Vitis vinifera Elongation factor 1-beta 1 (VIT_06s0009g02410)

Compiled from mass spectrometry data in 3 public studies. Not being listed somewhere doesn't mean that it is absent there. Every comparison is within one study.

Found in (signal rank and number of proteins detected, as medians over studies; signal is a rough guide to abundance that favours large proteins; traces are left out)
• leaf petiole [no. 68 of 3900 (1 study)]
• leaf petiole (Vitis vinifera with Grapevine red blotch virus) [no. 74 of 4000 (1 study)]
• leaf [no. 280 of 2900 (1 study)]
• leaf (Vitis vinifera with Grapevine red blotch virus) [no. 290 of 3000 (1 study)]
• berry mesocarp [no. 200 of 1400 (1 study)]
• berry skin (Vitis vinifera with Vitis berlandieri with Vitis riparia) [no. 190 of 1000 (1 study)]
• berry skin [no. 210 of 1000 (1 study)]
• berry skin (Vitis vinifera with Vitis labrusca) [no. 200 of 820 (1 study)]
• young leaf [no. 380 of 2400 (1 study)]
• young leaf (Vitis vinifera with Grapevine red blotch virus) [no. 400 of 2400 (1 study)]

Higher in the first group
• berry mesocarp of Niagara Rosada grapevine | post-veraison vs veraison | 1.7-fold (n=3)

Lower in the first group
• berry mesocarp of Niagara Rosada grapevine | veraison vs pre-veraison | 1.5-fold (n=3)